## Saccharomyces cerevisiae CUE1 Coupling of ubiquitin conjugation to ER degradation protein 1 [P38428]

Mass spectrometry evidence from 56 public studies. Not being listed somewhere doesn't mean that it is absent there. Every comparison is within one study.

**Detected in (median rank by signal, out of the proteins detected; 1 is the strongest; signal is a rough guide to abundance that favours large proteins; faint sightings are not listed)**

  colonies: no. 1000 of 2500 (1 study)
  cultured cells: no. 1600 of 3500 (46 studies, middle half 1200 to 2000)
  meiotic cells: no. 1600 of 2600 (1 study)

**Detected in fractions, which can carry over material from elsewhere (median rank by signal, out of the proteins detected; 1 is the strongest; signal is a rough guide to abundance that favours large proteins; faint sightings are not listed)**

  cultured cells, ER membranes, Elo3 immunoisolation: no. 290 of 2100 (1 study)
  cultured cells, ER membranes, Rtn1 immunoisolation: no. 260 of 1600 (1 study)
  cultured cells, nucleus: no. 500 of 3400 (1 study)
  cultured cells, 6,000 g pellet: no. 800 of 4000 (1 study)
  cultured cells, carbonate-washed membranes: no. 700 of 2900 (1 study)
  cultured cells, mitochondria: no. 780 of 3000 (3 studies, 440 to 810)
  cultured cells, 3,000 g pellet: no. 970 of 3900 (1 study)
  cultured cells, 1,000 g pellet: no. 990 of 3900 (1 study)

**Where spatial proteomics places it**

  endoplasmic reticulum: yeast cells

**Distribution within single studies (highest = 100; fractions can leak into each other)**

  fractions of cultured cells: ER membranes, Rtn1 immunoisolation 100, carbonate-washed membranes 26, crude membranes 8, whole 5
  fractions of cultured cells: 100 kDa filter retentate 100, 30 kDa filter retentate 54, 50 kDa filter retentate 38
  fractions of cultured cells: 6,000 g pellet 100, 3,000 g pellet 88, 1,000 g pellet 79, 12,000 g pellet 46, down to 24,000 g pellet 15

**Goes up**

  whole-cell homogenate of Saccharomyces cerevisiae (strain SSY122) cells grown in SCD medium; 2 ug/ml tunicamycin (3 h) vs untreated: 1.5-fold (n=3)
  mitochondria isolated from Saccharomyces cerevisiae YPH499 cells; 37 °C vs 23 °C in wild type: 1.7-fold (n=4)

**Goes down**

  whole-cell extracts of Saccharomyces cerevisiae cells sorted by replicative age; replicatively aged vs young cells, both under caloric restriction: 5.8-fold (n=3)
  Saccharomyces cerevisiae cells; 42 °C for 60 min vs 25 °C, Hsf1-depleted Msn2/4-deleted cells: 1.9-fold (n=3)
  Saccharomyces cerevisiae BY4741 yeast cells; spe1 deletion vs wild type, both under 6 h nitrogen starvation: quantified only in wild type (n=4)
  clarified lysate of Saccharomyces cerevisiae BY4742 cells from log-phase culture; desiccated and rehydrated soluble fraction vs total lysate: 3.1-fold (n=3)

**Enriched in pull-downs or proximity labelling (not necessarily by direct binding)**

  anti-ALFA pull-downs from Saccharomyces cerevisiae cells; ALFA-tagged Lcb1 pull-down vs untagged control pull-down: 7.5-fold (n=3)

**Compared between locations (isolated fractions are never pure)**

  Saccharomyces cerevisiae cells expressing Elo3 bait grown in SCD complete medium; Elo3-isolated ER membranes vs whole cell lysate: 16-fold higher (n=3)
  Saccharomyces cerevisiae cells expressing Rtn1 bait grown in SCD complete medium; Rtn1-isolated ER membranes vs whole cell lysate: 16-fold higher (n=3)